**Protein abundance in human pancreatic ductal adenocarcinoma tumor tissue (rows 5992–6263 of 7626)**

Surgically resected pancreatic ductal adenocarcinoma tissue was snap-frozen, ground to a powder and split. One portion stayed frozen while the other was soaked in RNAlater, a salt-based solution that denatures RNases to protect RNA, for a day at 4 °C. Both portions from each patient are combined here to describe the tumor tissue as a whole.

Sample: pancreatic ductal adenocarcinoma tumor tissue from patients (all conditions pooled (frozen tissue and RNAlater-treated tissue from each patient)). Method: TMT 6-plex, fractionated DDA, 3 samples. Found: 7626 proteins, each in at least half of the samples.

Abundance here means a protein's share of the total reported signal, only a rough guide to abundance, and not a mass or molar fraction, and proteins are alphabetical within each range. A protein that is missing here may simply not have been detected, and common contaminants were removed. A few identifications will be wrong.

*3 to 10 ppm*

| gene name | protein |
| --- | --- |
| ABT1 | Activator of basal transcription 1 |
| ADHFE1 | Hydroxyacid-oxoacid transhydrogenase, mitochondrial |
| ADISSP | Adipose-secreted signaling protein |
| AFAP1 | Actin filament-associated protein 1 |
| ALG10/ALG10B | Dol-P-Glc:Glc(2)Man(9)GlcNAc(2)-PP-Dol alpha-1,2-glucosyltransferase |
| ANGPTL8 | Angiopoietin-like protein 8 |
| AP4B1 | AP-4 complex subunit beta-1 |
| AP5Z1 | AP-5 complex subunit zeta-1 |
| APTX | Aprataxin |
| ARHGAP10 | Rho GTPase-activating protein 10 |
| ARHGAP15 | Rho GTPase-activating protein 15 |
| ARHGAP42 | Rho GTPase-activating protein 42 |
| ARVCF | Splicing regulator ARVCF |
| ASCC1 | Activating signal cointegrator 1 complex subunit 1 |
| ATP13A3 | Polyamine-transporting ATPase 13A3 |
| AXL | Tyrosine-protein kinase receptor UFO |
| BAZ1A | Bromodomain adjacent to zinc finger domain protein 1A |
| BBS1 | BBSome complex member BBS1 |
| BCAS1 | Breast carcinoma-amplified sequence 1 |
| BCCIP | BRCA2 and CDKN1A-interacting protein |
| BECN1 | Beclin-1 |
| BET1 | BET1 homolog |
| BRD8 | Bromodomain-containing protein 8 |
| BSCL2 | Seipin |
| C12orf57 | Protein C10 |
| C1GALT1C1 | C1GALT1-specific chaperone 1 |
| C3AR1 | C3a anaphylatoxin chemotactic receptor |
| C3orf33 | Protein C3orf33 |
| C3orf38 | Uncharacterized protein C3orf38 |
| C6orf47 | Uncharacterized protein C6orf47 |
| CBLL1 | E3 ubiquitin-protein ligase Hakai |
| CCDC43 | Coiled-coil domain-containing protein 43 |
| CCN1 | CCN family member 1 |
| CCNH | Cyclin-H |
| CD40 | Tumor necrosis factor receptor superfamily member 5 |
| CD99L2 | CD99 antigen-like protein 2 |
| CDC123 | Translation initiation factor eIF2 assembly protein |
| CDC42EP2 | Cdc42 effector protein 2 |
| CDC42EP5 | Cdc42 effector protein 5 |
| CDH6 | Cadherin-6 |
| CDK2 | Cyclin-dependent kinase 2 |
| CDKAL1 | Threonylcarbamoyladenosine tRNA methylthiotransferase |
| CDKN2C | Cyclin-dependent kinase 4 inhibitor C |
| CDS1 | Phosphatidate cytidylyltransferase 1 |
| CEBPB | CCAAT/enhancer-binding protein beta |
| CEP44 | Centrosomal protein of 44 kDa |
| CHCHD1 | Small ribosomal subunit protein mS37 |
| CHD1L | Chromodomain-helicase-DNA-binding protein 1-like |
| CHEK2 | Serine/threonine-protein kinase Chk2 |
| CLCN5 | H(+)/Cl(-) exchange transporter 5 |
| CLDN1 | Claudin-1 |
| CLUAP1 | Clusterin-associated protein 1 |
| COQ3 | Ubiquinone biosynthesis O-methyltransferase, mitochondrial |
| CRPPA | D-ribitol-5-phosphate cytidylyltransferase |
| CRTC1 | CREB-regulated transcription coactivator 1 |
| CTDP1 | RNA polymerase II subunit A C-terminal domain phosphatase |
| CTNNAL1 | Alpha-catulin |
| CTSF | Cathepsin F |
| CTSK | Cathepsin K |
| CWF19L2 | CWF19-like protein 2 |
| CXXC1 | CXXC-type zinc finger protein 1 |
| CYP2U1 | Cytochrome P450 2U1 |
| DCLK2 | Serine/threonine-protein kinase DCLK2 |
| DCUN1D5 | DCN1-like protein 5 |
| DERPC | Decreased expression in renal and prostate cancer protein |
| DGKQ | Diacylglycerol kinase theta |
| DHPS | Deoxyhypusine synthase |
| DNAJB14 | DnaJ homolog subfamily B member 14 |
| DNAJC17 | DnaJ homolog subfamily C member 17 |
| DPH1 | 2-(3-amino-3-carboxypropyl)histidine synthase subunit 1 |
| EBAG9 | Receptor-binding cancer antigen expressed on SiSo cells |
| EED | Polycomb protein EED |
| EEF1AKMT1 | EEF1A lysine methyltransferase 1 |
| EFNB1 | Ephrin-B1 |
| EHMT2 | Histone-lysine N-methyltransferase EHMT2 |
| EI24 | Etoposide-induced protein 2.4 homolog |
| ELP6 | Elongator complex protein 6 |
| EPG5 | Ectopic P granules protein 5 homolog |
| ERI1 | 3'-5' exoribonuclease 1 |
| EVA1B | Protein eva-1 homolog B |
| EXD2 | Exonuclease 3'-5' domain-containing protein 2 |
| F2R | Proteinase-activated receptor 1 |
| FAM118B | Protein FAM118B |
| FAM120B | Constitutive coactivator of peroxisome proliferator-activated receptor gamma |
| FBLN7 | Fibulin-7 |
| FHIT | Bis(5'-adenosyl)-triphosphatase |
| FHL5 | Four and a half LIM domains protein 5 |
| FOXK2 | Forkhead box protein K2 |
| FXYD2 | Sodium/potassium-transporting ATPase subunit gamma |
| GCFC2 | Intron Large complex component GCFC2 |
| GDE1 | Glycerophosphodiester phosphodiesterase 1 |
| GGACT | Gamma-glutamylaminecyclotransferase |
| GGT7 | Glutathione hydrolase 7 |
| GIGYF1 | GRB10-interacting GYF protein 1 |
| GIMAP7 | GTPase IMAP family member 7 |
| GNB1L | Guanine nucleotide-binding protein subunit beta-like protein 1 |
| GPA33 | Cell surface A33 antigen |
| GPR180 | Integral membrane protein GPR180 |
| GRAMD1A | Protein Aster-A |
| GSKIP | GSK3B-interacting protein |
| GSTA1 | Glutathione S-transferase A1 |
| GSTCD | Glutathione S-transferase C-terminal domain-containing protein |
| GTF2B | Transcription initiation factor IIB |
| GTF2H2C/GTF2H2 | General transcription factor IIH subunit 2-like protein |
| GUCY1A2 | Guanylate cyclase soluble subunit alpha-2 |
| HACD4 | Very-long-chain (3R)-3-hydroxyacyl-CoA dehydratase 4 |
| HIC1 | Hypermethylated in cancer 1 protein |
| HSCB | Iron-sulfur cluster co-chaperone protein HscB |
| HSD17B7 | 3-keto-steroid reductase/17-beta-hydroxysteroid dehydrogenase 7 |
| ICMT | Protein-S-isoprenylcysteine O-methyltransferase |
| IFT20 | Intraflagellar transport protein 20 homolog |
| IGF1R | Insulin-like growth factor 1 receptor |
| IGLV1-47/IGLV1-44 | Immunoglobulin lambda variable 1-47 |
| IGLV4-69 | Immunoglobulin lambda variable 4-69 |
| IMPDH1 | Inosine-5'-monophosphate dehydrogenase 1 |
| IPO13 | Importin-13 |
| IRAK1 | Interleukin-1 receptor-associated kinase 1 |
| IRF9 | Interferon regulatory factor 9 |
| ITM2B | Integral membrane protein 2B |
| JMJD6 | Bifunctional arginine demethylase and lysyl-hydroxylase JMJD6 |
| JPT1 | Jupiter microtubule associated homolog 1 |
| KANK1 | KN motif and ankyrin repeat domain-containing protein 1 |
| KATNAL1 | Katanin p60 ATPase-containing subunit A-like 1 |
| KCNQ1 | Potassium voltage-gated channel subfamily KQT member 1 |
| KCT2 | Keratinocyte-associated transmembrane protein 2 |
| KDF1 | Keratinocyte differentiation factor 1 |
| KDM8 | Bifunctional peptidase and arginyl-hydroxylase JMJD5 |
| KHDC4 | KH homology domain-containing protein 4 |
| KIAA1191 | Putative monooxygenase p33MONOX |
| KIF3A | Kinesin-like protein KIF3A |
| KLHL36 | Kelch-like protein 36 |
| KMT2A | Histone-lysine N-methyltransferase 2A |
| KTI12 | Protein KTI12 homolog |
| LDHD | Probable D-lactate dehydrogenase, mitochondrial |
| LGALSL | Galectin-related protein |
| LOX | Protein-lysine 6-oxidase |
| LPCAT1 | Lysophosphatidylcholine acyltransferase 1 |
| LRCH3 | DISP complex protein LRCH3 |
| MACC1 | Metastasis-associated in colon cancer protein 1 |
| MAGI2 | Membrane-associated guanylate kinase, WW and PDZ domain-containing protein 2 |
| MANBAL | Protein MANBAL |
| MAP3K20 | Mitogen-activated protein kinase kinase kinase 20 |
| MAP3K4 | Mitogen-activated protein kinase kinase kinase 4 |
| MARCHF5 | E3 ubiquitin-protein ligase MARCHF5 |
| MBD3 | Methyl-CpG-binding domain protein 3 |
| MEAF6 | Chromatin modification-related protein MEAF6 |
| MEIS1/MEIS2 | Homeobox protein Meis1 |
| MEN1 | Menin |
| METTL26 | Methyltransferase-like 26 |
| MIDEAS | Mitotic deacetylase-associated SANT domain protein |
| MINDY1 | Ubiquitin carboxyl-terminal hydrolase MINDY-1 |
| MIS12 | Protein MIS12 homolog |
| MLST8 | Target of rapamycin complex subunit LST8 |
| MON1B | Vacuolar fusion protein MON1 homolog B |
| MRPL15 | Large ribosomal subunit protein uL15m |
| MRPL2 | Large ribosomal subunit protein uL2m |
| MRPL21 | Large ribosomal subunit protein bL21m |
| MRPS11 | Small ribosomal subunit protein uS11m |
| MTRR | Methionine synthase reductase |
| NACC1 | Nucleus accumbens-associated protein 1 |
| NEFL | Neurofilament light polypeptide |
| NEK1 | Serine/threonine-protein kinase Nek1 |
| NHEJ1 | Non-homologous end-joining factor 1 |
| NMNAT3 | Nicotinamide/nicotinic acid mononucleotide adenylyltransferase 3 |
| NR2C2AP | Nuclear receptor 2C2-associated protein |
| NRBF2 | Nuclear receptor-binding factor 2 |
| NTMT1 | N-terminal Xaa-Pro-Lys N-methyltransferase 1 |
| NUDT1 | Oxidized purine nucleoside triphosphate hydrolase |
| OAF | Out at first protein homolog |
| OGFOD3 | 2-oxoglutarate and iron-dependent oxygenase domain-containing protein 3 |
| OSBPL10 | Oxysterol-binding protein-related protein 10 |
| OTC | Ornithine transcarbamylase, mitochondrial |
| PAAF1 | Proteasomal ATPase-associated factor 1 |
| PADI1 | Protein-arginine deiminase type-1 |
| PARD6B/PARD6G | Partitioning defective 6 homolog beta |
| PDE6D | Retinal rod rhodopsin-sensitive cGMP 3',5'-cyclic phosphodiesterase subunit delta |
| PDF | Peptide deformylase, mitochondrial |
| PGGT1B | Geranylgeranyl transferase type-1 subunit beta |
| PHAX | Phosphorylated adapter RNA export protein |
| PHKG2 | Phosphorylase b kinase gamma catalytic chain, liver/testis isoform |
| PIK3CA | Phosphatidylinositol 4,5-bisphosphate 3-kinase catalytic subunit alpha isoform |
| PINX1 | PIN2/TERF1-interacting telomerase inhibitor 1 |
| PLCD3 | 1-phosphatidylinositol 4,5-bisphosphate phosphodiesterase delta-3 |
| PLIN1 | Perilipin-1 |
| POM121/POM121C | Nuclear envelope pore membrane protein POM 121 |
| POT1 | Protection of telomeres protein 1 |
| POU2F3/POU2F2/POU2F1 | POU domain, class 2, transcription factor 3 |
| PPP1R2/PPP1R2B | Protein phosphatase inhibitor 2 |
| PPP2CB | Serine/threonine-protein phosphatase 2A catalytic subunit beta isoform |
| PRAG1 | Inactive tyrosine-protein kinase PRAG1 |
| PRKAB2 | 5'-AMP-activated protein kinase subunit beta-2 |
| PRKACB | cAMP-dependent protein kinase catalytic subunit beta |
| PRPF18 | Pre-mRNA-splicing factor 18 |
| PRPF40B | Pre-mRNA-processing factor 40 homolog B |
| PTPRM | Receptor-type tyrosine-protein phosphatase mu |
| PUS10 | tRNA pseudouridine synthase Pus10 |
| QPCTL | Glutaminyl-peptide cyclotransferase-like protein |
| QRSL1 | Glutamyl-tRNA(Gln) amidotransferase subunit A, mitochondrial |
| RAD54L2 | Helicase ARIP4 |
| REPS2 | RalBP1-associated Eps domain-containing protein 2 |
| RILP | Rab-interacting lysosomal protein |
| RIPK2 | Receptor-interacting serine/threonine-protein kinase 2 |
| RNF113A | E3 ubiquitin-protein ligase RNF113A |
| ROR2 | Tyrosine-protein kinase transmembrane receptor ROR2 |
| RPL3L | Ribosomal protein uL3-like |
| RRAS2 | Ras-related protein R-Ras2 |
| SCO2 | Protein SCO2 homolog, mitochondrial |
| SDAD1 | Protein SDA1 homolog |
| SELENON | Selenoprotein N |
| SELPLG | P-selectin glycoprotein ligand 1 |
| SIL1 | Nucleotide exchange factor SIL1 |
| SLC25A21 | Mitochondrial 2-oxodicarboxylate carrier |
| SLC25A29 | Mitochondrial basic amino acids transporter |
| SLC25A51/SLC25A52 | Mitochondrial nicotinamide adenine dinucleotide transporter SLC25A51 |
| SLC38A5 | Sodium-coupled neutral amino acid transporter 5 |
| SLC39A6 | Zinc transporter ZIP6 |
| SLC9A9 | Sodium/hydrogen exchanger 9 |
| SMIM20 | Small integral membrane protein 20 |
| SMYD3 | Histone-lysine N-methyltransferase SMYD3 |
| SNX15 | Sorting nexin-15 |
| SOWAHC | Ankyrin repeat domain-containing protein SOWAHC |
| SPRYD7 | SPRY domain-containing protein 7 |
| SRD5A3 | Polyprenal reductase |
| SSH1 | Protein phosphatase Slingshot homolog 1 |
| ST7 | Suppressor of tumorigenicity 7 protein |
| SUPT4H1 | Transcription elongation factor SPT4 |
| SYNC | Syncoilin |
| SYS1 | Protein SYS1 homolog |
| TAB2 | TGF-beta-activated kinase 1 and MAP3K7-binding protein 2 |
| TADA3 | Transcriptional adapter 3 |
| TAF5 | Transcription initiation factor TFIID subunit 5 |
| TAPBPL | Tapasin-related protein |
| TBC1D22A | TBC1 domain family member 22A |
| TBC1D22B | TBC1 domain family member 22B |
| TCP11L1 | T-complex protein 11-like protein 1 |
| TGFBR1 | TGF-beta receptor type-1 |
| THAP12 | 52 kDa repressor of the inhibitor of the protein kinase |
| TIMM10B | Mitochondrial import inner membrane translocase subunit Tim10 B |
| TINF2 | TERF1-interacting nuclear factor 2 |
| TMEM127 | Transmembrane protein 127 |
| TMEM167B | Protein kish-B |
| TMEM176B | Transmembrane protein 176B |
| TMEM204 | Transmembrane protein 204 |
| TMEM62 | Transmembrane protein 62 |
| TRAFD1 | TRAF-type zinc finger domain-containing protein 1 |
| TRAM2 | Translocating chain-associated membrane protein 2 |
| TRIM14 | Tripartite motif-containing protein 14 |
| TRIM16/TRIM16L | Tripartite motif-containing protein 16 |
| TRMU | Mitochondrial tRNA-specific 2-thiouridylase 1 |
| TRPS1 | Zinc finger transcription factor Trps1 |
| TTC21B | Tetratricopeptide repeat protein 21B |
| UBAC2 | Ubiquitin-associated domain-containing protein 2 |
| UGT2B7 | UDP-glucuronosyltransferase 2B7 |
| UNG | Uracil-DNA glycosylase |
| URB1 | Nucleolar pre-ribosomal-associated protein 1 |
| URI1 | Unconventional prefoldin RPB5 interactor 1 |
| USP13 | Ubiquitin carboxyl-terminal hydrolase 13 |
| USP25 | Ubiquitin carboxyl-terminal hydrolase 25 |
| USP3 | Ubiquitin carboxyl-terminal hydrolase 3 |
| USP34 | Ubiquitin carboxyl-terminal hydrolase 34 |
| VNN2 | Pantetheine hydrolase VNN2 |
| VPS37C | Vacuolar protein sorting-associated protein 37C |
| WARS2 | Tryptophan--tRNA ligase, mitochondrial |
| WASHC2C | WASH complex subunit 2C |
| WDR24 | GATOR2 complex protein WDR24 |
| WDR89 | WD repeat-containing protein 89 |
| WIPI1 | WD repeat domain phosphoinositide-interacting protein 1 |
| YIF1A | Protein YIF1A |
| ZBTB7A | Zinc finger and BTB domain-containing protein 7A |
| ZCCHC24 | Zinc finger CCHC domain-containing protein 24 |
| ZNF326 | DBIRD complex subunit ZNF326 |
| ZNF428 | Zinc finger protein 428 |